## ERLIN1 (ER lipid raft associated 1), Chlorocebus sabaeus

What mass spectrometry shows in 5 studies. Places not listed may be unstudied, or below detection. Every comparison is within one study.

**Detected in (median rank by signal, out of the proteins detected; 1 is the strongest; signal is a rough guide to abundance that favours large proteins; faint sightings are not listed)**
Vero E6 cells (Chlorocebus sabaeus with Severe acute respiratory syndrome coronavirus 2)	#1300 of 4300 (4 studies, 930 to 2300)
COS-7 cells	#2700 of 7900 (1 study)
Vero E6 cells	#2400 of 6100 (1 study)